USP40 (Ubiquitin specific peptidase 40), Sus scrofa [A0A4X1U527]

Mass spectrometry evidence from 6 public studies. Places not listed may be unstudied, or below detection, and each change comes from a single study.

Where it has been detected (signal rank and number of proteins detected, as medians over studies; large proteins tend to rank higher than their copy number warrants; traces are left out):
* pancreatic ductal organoids [rank 2500 of 8300 (1 study)]
* pituitary gland [rank 2700 of 6400 (1 study)]
* endometrium [rank 3400 of 5100 (1 study)]
* longissimus dorsi muscle [rank 3500 of 5100 (1 study)]
* liver [rank 3800 of 5600 (1 study)]
* pancreas [rank 4700 of 6900 (1 study)]